== GADL1 – Glutamate decarboxylase like 1 in Sus scrofa [A0A286ZXT6] ==

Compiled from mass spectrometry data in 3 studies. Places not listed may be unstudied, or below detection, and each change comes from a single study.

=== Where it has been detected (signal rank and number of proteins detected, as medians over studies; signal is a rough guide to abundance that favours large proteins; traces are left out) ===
fermented sausage (Sus scrofa with Lactococcus lactis)	rank 1300 of 1900 (1 study)
skeletal muscle	rank 2000 of 3000 (1 study)

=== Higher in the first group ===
6 months vs 0 months old, large-body Lijiang pigs, in longissimus dorsi muscle of large-body Lijiang pigs: 3.7× (n=3)